## Zea mays ZEAMMB73_Zm00001d048091 (ATP synthase subunit gamma)

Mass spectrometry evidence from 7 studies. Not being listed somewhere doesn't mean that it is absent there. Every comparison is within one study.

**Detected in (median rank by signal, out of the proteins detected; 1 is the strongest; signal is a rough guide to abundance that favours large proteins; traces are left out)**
• leaf: rank 320 of 1500 (3 studies, 100 to 550)
• root (Zea mays with Herbaspirillum seropedicae): rank 310 of 1000 (1 study)
• root: rank 570 of 1600 (4 studies, 240 to 1300)

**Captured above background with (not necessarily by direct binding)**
• BAM1D-TurboID pull-down vs non-transgenic pull-down — streptavidin pull-downs from shoot apices of maize plants treated with biotin vs streptavidin pull-downs from shoot apices of maize non-transgenic plants treated with biotin — 2.3× (n=3)